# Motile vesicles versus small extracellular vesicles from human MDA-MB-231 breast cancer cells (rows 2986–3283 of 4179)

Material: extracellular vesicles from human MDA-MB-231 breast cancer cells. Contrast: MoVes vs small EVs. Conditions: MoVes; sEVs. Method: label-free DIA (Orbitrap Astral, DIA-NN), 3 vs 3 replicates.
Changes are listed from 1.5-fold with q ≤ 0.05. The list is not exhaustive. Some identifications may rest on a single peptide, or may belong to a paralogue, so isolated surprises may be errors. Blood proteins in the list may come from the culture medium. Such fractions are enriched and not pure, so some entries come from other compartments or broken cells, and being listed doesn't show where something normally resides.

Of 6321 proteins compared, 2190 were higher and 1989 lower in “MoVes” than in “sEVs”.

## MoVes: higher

| gene | protein name | fold change |
| --- | --- | --- |
| CRACR2A | EF-hand calcium-binding domain-containing protein 4B | 2.7x |
| ITPR1 | Inositol 1,4,5-trisphosphate-gated calcium channel ITPR1 | 2.7x |
| KPNB1 | Importin subunit beta-1 | 2.7x |
| TSNAX | Translin-associated protein X | 2.7x |
| AFAP1L2 | Actin filament-associated protein 1-like 2 | 2.7x |
| BLTP2 | Bridge-like lipid transfer protein family member 2 | 2.7x |
| UNC93B1 | Protein unc-93 homolog B1 | 2.7x |
| FKTN | Ribitol-5-phosphate transferase FKTN | 2.7x |
| GSS | Glutathione synthetase | 2.7x |
| NT5C3A | Cytosolic 5'-nucleotidase 3A | 2.7x |
| DNAJC13 | DnaJ homolog subfamily C member 13 | 2.7x |
| SGPL1 | Sphingosine-1-phosphate lyase 1 | 2.7x |
| MSN | Moesin | 2.7x |
| PITPNB | Phosphatidylinositol transfer protein beta isoform | 2.7x |
| RRM2 | Ribonucleoside-diphosphate reductase subunit M2 | 2.7x |
| MPST | 3-mercaptopyruvate sulfurtransferase | 2.6x |
| LYZ | Lysozyme C | 2.6x |
| NAA25 | N-alpha-acetyltransferase 25, NatB auxiliary subunit | 2.6x |
| SLC3A2 | Amino acid transporter heavy chain SLC3A2 | 2.6x |
| LUZP1 | Leucine zipper protein 1 | 2.6x |
| CD22 | B-cell receptor CD22 | 2.6x |
| AP2A1 | AP-2 complex subunit alpha-1 | 2.6x |
| SNRPF | Small nuclear ribonucleoprotein F | 2.6x |
| FLNC | Filamin-C | 2.6x |
| SNX19 | Sorting nexin-19 | 2.6x |
| PSPH | Phosphoserine phosphatase | 2.6x |
| ST3GAL4 | CMP-N-acetylneuraminate-beta-galactosamide-alpha-2,3-sialyltransferase 4 | 2.6x |
| TMEM50B | Transmembrane protein 50B | 2.6x |
| IL17RC | Interleukin-17 receptor C | 2.6x |
| CREBRF | CREB3 regulatory factor | 2.6x |
| FCGRT | IgG receptor FcRn large subunit p51 | 2.6x |
| STXBP5 | Syntaxin-binding protein 5 | 2.6x |
| SPTBN1 | Spectrin beta chain, non-erythrocytic 1 | 2.6x |
| ADAM8 | Disintegrin and metalloproteinase domain-containing protein 8 | 2.6x |
| TFRC | Transferrin receptor protein 1 | 2.6x |
| PAFAH1B2 | Platelet-activating factor acetylhydrolase IB subunit alpha2 | 2.6x |
| HSD17B7 | 3-keto-steroid reductase/17-beta-hydroxysteroid dehydrogenase 7 | 2.6x |
| ATP1A1 | Sodium/potassium-transporting ATPase subunit alpha-1 | 2.6x |
| FAM107B | Protein FAM107B | 2.6x |
| ARPC2 | Actin-related protein 2/3 complex subunit 2 | 2.6x |
| RPS28 | Small ribosomal subunit protein eS28 | 2.6x |
| CAPZB | F-actin-capping protein subunit beta | 2.6x |
| CTSD | Cathepsin D | 2.6x |
| RAP1GDS1 | Rap1 GTPase-GDP dissociation stimulator 1 | 2.5x |
| B3GALNT1 | UDP-GalNAc:beta-1,3-N-acetylgalactosaminyltransferase 1 | 2.5x |
| FAM234B | Protein FAM234B | 2.5x |
| ABCC1 | Multidrug resistance-associated protein 1 | 2.5x |
| RPS19 | Small ribosomal subunit protein eS19 | 2.5x |
| PSMA6 | Proteasome subunit alpha type-6 | 2.5x |
| CSTB | Cystatin-B | 2.5x |
| BUB1B | Mitotic checkpoint serine/threonine-protein kinase BUB1 beta | 2.5x |
| NUDT3 | Diphosphoinositol polyphosphate phosphohydrolase 1 | 2.5x |
| AURKB | Aurora kinase B | 2.5x |
| TPI1 | Triosephosphate isomerase | 2.5x |
| INPP5K | Inositol polyphosphate 5-phosphatase K | 2.5x |
| ANAPC10 | Anaphase-promoting complex subunit 10 | 2.5x |
| HLA-DRA | HLA class II histocompatibility antigen, DR alpha chain | 2.5x |
| BCL2L12 | Bcl-2-like protein 12 | 2.5x |
| TP53I11 | Tumor protein p53-inducible protein 11 | 2.5x |
| PROCR | Endothelial protein C receptor | 2.5x |
| GOLM1 | Golgi membrane protein 1 | 2.5x |
| ALAD | Delta-aminolevulinic acid dehydratase | 2.5x |
| YWHAZ | 14-3-3 protein zeta/delta | 2.5x |
| VCL | Vinculin | 2.5x |
| NAGLU | Alpha-N-acetylglucosaminidase | 2.5x |
| BID | BH3-interacting domain death agonist | 2.5x |
| RILPL1 | RILP-like protein 1 | 2.5x |
| CCDC85C | Coiled-coil domain-containing protein 85C | 2.5x |
| DNAJC5 | DnaJ homolog subfamily C member 5 | 2.5x |
| ISYNA1 | Inositol-3-phosphate synthase 1 | 2.5x |
| TJP1 | Tight junction protein 1 | 2.5x |
| DCTN2 | Dynactin subunit 2 | 2.4x |
| ABCG2 | Broad substrate specificity ATP-binding cassette transporter ABCG2 | 2.4x |
| MTFMT | Methionyl-tRNA formyltransferase, mitochondrial | 2.4x |
| TMEM222 | Transmembrane protein 222 | 2.4x |
| PCMT1 | Protein-L-isoaspartate(D-aspartate) O-methyltransferase | 2.4x |
| NUBPL | Iron-sulfur cluster transfer protein NUBPL | 2.4x |
| CTSA | Lysosomal protective protein | 2.4x |
| GLRX | Glutaredoxin-1 | 2.4x |
| AP2A2 | AP-2 complex subunit alpha-2 | 2.4x |
| GGCT | Gamma-glutamylcyclotransferase | 2.4x |
| ACSL1 | Long-chain-fatty-acid--CoA ligase 1 | 2.4x |
| AP2B1 | AP-2 complex subunit beta | 2.4x |
| ATP6V0A2 | V-type proton ATPase 116 kDa subunit a 2 | 2.4x |
| CACYBP | Calcyclin-binding protein | 2.4x |
| FURIN | Furin | 2.4x |
| SLC9A7 | Sodium/hydrogen exchanger 7 | 2.4x |
| UGP2 | UTP--glucose-1-phosphate uridylyltransferase | 2.4x |
| TPRA1 | Transmembrane protein adipocyte-associated 1 | 2.4x |
| SRP9 | Signal recognition particle 9 kDa protein | 2.4x |
| CAV2 | Caveolin-2 | 2.4x |
| CST3 | Cystatin-C | 2.4x |
| FHL3 | Four and a half LIM domains protein 3 | 2.4x |
| METTL8 | tRNA N(3)-cytidine methyltransferase METTL8, mitochondrial | 2.4x |
| IPO5 | Importin-5 | 2.4x |
| PNPLA2 | Patatin-like phospholipase domain-containing protein 2 | 2.4x |
| DOCK10 | Dedicator of cytokinesis protein 10 | 2.4x |
| C11orf54 | Ester hydrolase C11orf54 | 2.4x |
| TBCA | Tubulin-specific chaperone A | 2.3x |
| DBN1 | Drebrin | 2.3x |
| ALDH9A1 | 4-trimethylaminobutyraldehyde dehydrogenase | 2.3x |
| GLTP | Glycolipid transfer protein | 2.3x |
| ITGA2 | Integrin alpha-2 | 2.3x |
| ARHGEF11 | Rho guanine nucleotide exchange factor 11 | 2.3x |
| HLA-DPB1 | HLA class II histocompatibility antigen, DP beta 1 chain | 2.3x |
| ADGRF5 | Adhesion G protein-coupled receptor F5 | 2.3x |
| FABP5 | Fatty acid-binding protein 5 | 2.3x |
| ECE1 | Endothelin-converting enzyme 1 | 2.3x |
| NTPCR | Cancer-related nucleoside-triphosphatase | 2.3x |
| EMP3 | Epithelial membrane protein 3 | 2.3x |
| PSMD8 | 26S proteasome non-ATPase regulatory subunit 8 | 2.3x |
| SORD | Sorbitol dehydrogenase | 2.3x |
| ADGRE5 | Adhesion G protein-coupled receptor E5 | 2.3x |
| LRIG2 | Leucine-rich repeats and immunoglobulin-like domains protein 2 | 2.3x |
| TMEM67 | Meckelin | 2.3x |
| EFCAB14 | EF-hand calcium-binding domain-containing protein 14 | 2.3x |
| LGMN | Legumain | 2.3x |
| PSMA2 | Proteasome subunit alpha type-2 | 2.3x |
| CYP1B1 | Cytochrome P450 1B1 | 2.3x |
| PFN1 | Profilin-1 | 2.3x |
| TMEM138 | Transmembrane protein 138 | 2.3x |
| CFL1 | Cofilin-1 | 2.3x |
| UBE2L3 | Ubiquitin-conjugating enzyme E2 L3 | 2.3x |
| FHL2 | Four and a half LIM domains protein 2 | 2.3x |
| ALG11 | GDP-Man:Man(3)GlcNAc(2)-PP-Dol alpha-1,2-mannosyltransferase | 2.3x |
| LCN2 | Neutrophil gelatinase-associated lipocalin | 2.3x |
| GCNT1 | Beta-1,3-galactosyl-O-glycosyl-glycoprotein beta-1,6-N-acetylglucosaminyltransferase | 2.3x |
| PLOD1 | Procollagen-lysine,2-oxoglutarate 5-dioxygenase 1 | 2.3x |
| COMMD9 | COMM domain-containing protein 9 | 2.3x |
| M6PR | Cation-dependent mannose-6-phosphate receptor | 2.3x |
| NPEPPS | Puromycin-sensitive aminopeptidase | 2.3x |
| CAPZA1 | F-actin-capping protein subunit alpha-1 | 2.3x |
| TTC17 | Tetratricopeptide repeat protein 17 | 2.3x |
| GSTZ1 | Maleylacetoacetate isomerase | 2.3x |
| SH3BGRL3 | SH3 domain-binding glutamic acid-rich-like protein 3 | 2.3x |
| PSMB10 | Proteasome subunit beta type-10 | 2.3x |
| CAPNS1 | Calpain small subunit 1 | 2.3x |
| DNAJC25 | DnaJ homolog subfamily C member 25 | 2.3x |
| ARL2 | ADP-ribosylation factor-like protein 2 | 2.3x |
| TXLNA | Alpha-taxilin | 2.3x |
| ENOPH1 | Enolase-phosphatase E1 | 2.3x |
| TRPC4AP | Short transient receptor potential channel 4-associated protein | 2.3x |
| DCTD | Deoxycytidylate deaminase | 2.3x |
| MST1R | Macrophage-stimulating protein receptor | 2.3x |
| NOL3 | Nucleolar protein 3 | 2.3x |
| DISP2 | Protein dispatched homolog 2 | 2.3x |
| LAMC2 | Laminin subunit gamma-2 | 2.3x |
| ZC3H7A | Zinc finger CCCH domain-containing protein 7A | 2.3x |
| IDI1 | Isopentenyl-diphosphate Delta-isomerase 1 | 2.3x |

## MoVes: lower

| gene | protein name | fold change |
| --- | --- | --- |
| EIF3I | Eukaryotic translation initiation factor 3 subunit I | 2x |
| UGDH | UDP-glucose 6-dehydrogenase | 2x |
| TMEM192 | Transmembrane protein 192 | 2x |
| NFIC | Nuclear factor 1 C-type | 2x |
| SMC4 | Structural maintenance of chromosomes protein 4 | 2x |
| SUGP2 | SURP and G-patch domain-containing protein 2 | 2x |
| NEDD4 | E3 ubiquitin-protein ligase NEDD4 | 2x |
| GNL3 | Guanine nucleotide-binding protein-like 3 | 2x |
| EXOSC2 | Exosome complex component RRP4 | 2x |
| LIPH | Lipase member H | 2x |
| MAP4K5 | Mitogen-activated protein kinase kinase kinase kinase 5 | 2x |
| UBE3C | Ubiquitin-protein ligase E3C | 2x |
| PTPRE | Receptor-type tyrosine-protein phosphatase epsilon | 2x |
| RAB4A | Ras-related protein Rab-4A | 2x |
| KLHDC4 | Kelch domain-containing protein 4 | 2x |
| SCRN2 | Secernin-2 | 2x |
| UFL1 | E3 UFM1-protein ligase 1 | 2x |
| FOXK1 | Forkhead box protein K1 | 2x |
| MTAP | S-methyl-5'-thioadenosine phosphorylase | 2x |
| STUB1 | E3 ubiquitin-protein ligase CHIP | 2x |
| CDK1 | Cyclin-dependent kinase 1 | 2x |
| PYGB | Glycogen phosphorylase, brain form | 2x |
| ABCE1 | ATP-binding cassette sub-family E member 1 | 2x |
| SH3PXD2A | SH3 and PX domain-containing protein 2A | 2x |
| TUBG1 | Tubulin gamma-1 chain | 2x |
| MGRN1 | E3 ubiquitin-protein ligase MGRN1 | 2x |
| TAOK2 | Serine/threonine-protein kinase TAO2 | 2x |
| TMEM127 | Transmembrane protein 127 | 2x |
| APBB2 | Amyloid beta precursor protein binding family B member 2 | 2x |
| SPG11 | Spatacsin | 2x |
| ANXA4 | Annexin A4 | 2x |
| GNB1L | Guanine nucleotide-binding protein subunit beta-like protein 1 | 2x |
| SPG21 | Maspardin | 2x |
| OGT | UDP-N-acetylglucosamine--peptide N-acetylglucosaminyltransferase 110 kDa subunit | 2x |
| IKBKG | NF-kappa-B essential modulator | 2x |
| RNGTT | mRNA-capping enzyme | 2x |
| WDR35 | WD repeat-containing protein 35 | 2x |
| CRIM1 | Cysteine-rich motor neuron 1 protein | 2x |
| NAT10 | RNA cytidine acetyltransferase | 2x |
| PPP2R2D | Serine/threonine-protein phosphatase 2A 55 kDa regulatory subunit B delta isoform | 2x |
| PFKFB4 | 6-phosphofructo-2-kinase/fructose-2,6-bisphosphatase 4 | 2x |
| AXL | Tyrosine-protein kinase receptor UFO | 2x |
| NCAPD3 | Condensin-2 complex subunit D3 | 2x |
| OAS3 | 2'-5'-oligoadenylate synthase 3 | 2x |
| FXR1 | RNA-binding protein FXR1 | 2x |
| DNAJA1 | DnaJ homolog subfamily A member 1 | 2x |
| PWP1 | Periodic tryptophan protein 1 homolog | 2x |
| CCRL2 | C-C chemokine receptor-like 2 | 2x |
| UBE4A | Ubiquitin conjugation factor E4 A | 2x |
| NEK9 | Serine/threonine-protein kinase Nek9 | 2x |
| EIF2B3 | Translation initiation factor eIF2B subunit gamma | 2x |
| ACVR2A | Activin receptor type-2A | 2x |
| KIDINS220 | Kinase D-interacting substrate of 220 kDa | 2x |
| RANBP3 | Ran-binding protein 3 | 2x |
| KIFC1 | Kinesin-like protein KIFC1 | 2x |
| CHMP1A | Charged multivesicular body protein 1a | 2x |
| EML2 | Echinoderm microtubule-associated protein-like 2 | 2x |
| CPA1 | Carboxypeptidase A1 | 2x |
| EHD3 | EH domain-containing protein 3 | 2x |
| QARS1 | Glutamine--tRNA ligase | 2x |
| RPL7A | Large ribosomal subunit protein eL8 | 2x |
| LSM4 | U6 snRNA-associated Sm-like protein LSm4 | 2x |
| GTF2H4 | General transcription factor IIH subunit 4 | 2x |
| CDC27 | Cell division cycle protein 27 homolog | 2x |
| NUP98 | Nuclear pore complex protein Nup98-Nup96 | 2x |
| KIF3A | Kinesin-like protein KIF3A | 2x |
| PRR5L | Proline-rich protein 5-like | 2x |
| WASHC2A | WASH complex subunit 2A | 2x |
| METAP1 | Methionine aminopeptidase 1 | 2x |
| EXT1 | Exostosin-1 | 2x |
| PDS5A | Sister chromatid cohesion protein PDS5 homolog A | 1.9x |
| DYNC1I2 | Cytoplasmic dynein 1 intermediate chain 2 | 1.9x |
| RFC3 | Replication factor C subunit 3 | 1.9x |
| SMC3 | Structural maintenance of chromosomes protein 3 | 1.9x |
| SNX6 | Sorting nexin-6 | 1.9x |
| USP10 | Ubiquitin carboxyl-terminal hydrolase 10 | 1.9x |
| PACSIN3 | Protein kinase C and casein kinase substrate in neurons protein 3 | 1.9x |
| PTPRA | Receptor-type tyrosine-protein phosphatase alpha | 1.9x |
| RARS1 | Arginine--tRNA ligase, cytoplasmic | 1.9x |
| FYN | Tyrosine-protein kinase Fyn | 1.9x |
| BPTF | Nucleosome-remodeling factor subunit BPTF | 1.9x |
| CUL7 | Cullin-7 | 1.9x |
| DDX60L | Probable ATP-dependent RNA helicase DDX60-like | 1.9x |
| MSTO1 | Protein misato homolog 1 | 1.9x |
| ECPAS | Proteasome adapter and scaffold protein ECM29 | 1.9x |
| GCA | Grancalcin | 1.9x |
| PLCG1 | 1-phosphatidylinositol 4,5-bisphosphate phosphodiesterase gamma-1 | 1.9x |
| EDC4 | Enhancer of mRNA-decapping protein 4 | 1.9x |
| STXBP2 | Syntaxin-binding protein 2 | 1.9x |
| UBA1 | Ubiquitin-like modifier-activating enzyme 1 | 1.9x |
| RIOK2 | Serine/threonine-protein kinase RIO2 | 1.9x |
| LSG1 | Large subunit GTPase 1 homolog | 1.9x |
| ARFGEF2 | Brefeldin A-inhibited guanine nucleotide-exchange protein 2 | 1.9x |
| MEN1 | Menin | 1.9x |
| EIF5 | Eukaryotic translation initiation factor 5 | 1.9x |
| INTS10 | Integrator complex subunit 10 | 1.9x |
| SLC15A4 | Solute carrier family 15 member 4 | 1.9x |
| RNF20 | E3 ubiquitin-protein ligase BRE1A | 1.9x |
| ARFRP1 | ADP-ribosylation factor-related protein 1 | 1.9x |
| YY1 | Transcriptional repressor protein YY1 | 1.9x |
| PDCD11 | Protein RRP5 homolog | 1.9x |
| CSK | Tyrosine-protein kinase CSK | 1.9x |
| PKP3 | Plakophilin-3 | 1.9x |
| EDC3 | Enhancer of mRNA-decapping protein 3 | 1.9x |
| GALE | UDP-glucose 4-epimerase | 1.9x |
| USP25 | Ubiquitin carboxyl-terminal hydrolase 25 | 1.9x |
| RPRD1B | Regulation of nuclear pre-mRNA domain-containing protein 1B | 1.9x |
| TRIM38 | E3 ubiquitin-protein ligase TRIM38 | 1.9x |
| PTPN12 | Tyrosine-protein phosphatase non-receptor type 12 | 1.9x |
| RFC2 | Replication factor C subunit 2 | 1.9x |
| GOLGB1 | Golgin subfamily B member 1 | 1.9x |
| SEC24C | Protein transport protein Sec24C | 1.9x |
| CHMP2B | Charged multivesicular body protein 2b | 1.9x |
| ANXA11 | Annexin A11 | 1.9x |
| SYNJ1 | Synaptojanin-1 | 1.9x |
| ABI1 | Abl interactor 1 | 1.9x |
| IRS2 | Insulin receptor substrate 2 | 1.9x |
| AKAP17A | A-kinase anchor protein 17A | 1.9x |
| SP140L | Nuclear body protein SP140-like protein | 1.9x |
| PUS7 | Pseudouridylate synthase 7 homolog | 1.9x |
| AP3B1 | AP-3 complex subunit beta-1 | 1.9x |
| IFIT5 | Interferon-induced protein with tetratricopeptide repeats 5 | 1.9x |
| ANGPTL3 | Angiopoietin-related protein 3 | 1.9x |
| DHFR | Dihydrofolate reductase | 1.9x |
| PFKL | ATP-dependent 6-phosphofructokinase, liver type | 1.9x |
| CDC73 | Parafibromin | 1.9x |
| MMS22L | Protein MMS22-like | 1.9x |
| SMG1 | Serine/threonine-protein kinase SMG1 | 1.9x |
| KTI12 | Protein KTI12 homolog | 1.9x |
| SLC17A5 | Sialin | 1.9x |
| VPS33A | Vacuolar protein sorting-associated protein 33A | 1.9x |
| ADK | Adenosine kinase | 1.9x |
| FAM91A1 | Protein FAM91A1 | 1.9x |
| GFPT1 | Glutamine--fructose-6-phosphate aminotransferase [isomerizing] 1 | 1.9x |
| PPP1R13L | RelA-associated inhibitor | 1.9x |
| MAP3K4 | Mitogen-activated protein kinase kinase kinase 4 | 1.9x |
| TUBB | Tubulin beta chain | 1.9x |
| RRP12 | RRP12-like protein | 1.9x |
| MARCHF8 | E3 ubiquitin-protein ligase MARCHF8 | 1.9x |
| ELAVL1 | ELAV-like protein 1 | 1.9x |
| CUL4A | Cullin-4A | 1.9x |
| SH3TC2 | SH3 domain and tetratricopeptide repeat-containing protein 2 | 1.9x |
| DUSP12 | Dual specificity protein phosphatase 12 | 1.9x |
| XAGE1A | X antigen family member 1 | 1.9x |
| CWF19L1 | CWF19-like protein 1 | 1.9x |
| CARM1 | Histone-arginine methyltransferase CARM1 | 1.9x |
| TFIP11 | Tuftelin-interacting protein 11 | 1.9x |
| ACTR1A | Alpha-centractin | 1.9x |
| ATG4B | Cysteine protease ATG4B | 1.9x |